# Drosophila melanogaster LP07472p (SKI3)

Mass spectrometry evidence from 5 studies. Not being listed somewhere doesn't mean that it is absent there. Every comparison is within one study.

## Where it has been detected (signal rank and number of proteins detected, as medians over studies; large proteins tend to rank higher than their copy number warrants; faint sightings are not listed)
S2R+ cells — rank 1400 of 4200 (1 study)
prepupa — rank 2000 of 6900 (1 study)
larva — rank 1900 of 5000 (1 study)

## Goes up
P. entomophila infection (16 h) vs uninfected, in dissected guts of adult female Drosophila melanogaster: 1.8x (n=5)

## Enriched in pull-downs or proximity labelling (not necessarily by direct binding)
detour:GFP pull-down vs GFP alone, in anti-GFP pull-downs from Drosophila S2 cells vs anti-GFP pull-downs from Drosophila S2 cells expressing GFP: quantified only in detour:GFP (n=3)
MIM-Emerald pull-down vs yw control pull-down, in anti-GFP pull-downs from salivary glands of third instar Drosophila melanogaster larvae: 4.2x (n=4)